**queF (NADPH-dependent 7-cyano-7-deazaguanine reductase), Bordetella pertussis**

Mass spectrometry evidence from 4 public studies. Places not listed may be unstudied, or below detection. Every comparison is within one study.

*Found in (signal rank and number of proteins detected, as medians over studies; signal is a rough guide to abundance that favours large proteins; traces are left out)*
  cultured cells	#590 of 1500 (3 studies, 520 to 990)

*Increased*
  iron-depleted vs iron-replete medium, wild type [Bordetella pertussis Tohama I cultured in Steiner-Scholte medium]: quantified only in WT iron-depleted (n=4)
  iron-depleted vs iron-replete medium, hfq mutant [Bordetella pertussis Tohama I cultured in Steiner-Scholte medium]: quantified only in hfq mutant iron-depleted (n=4)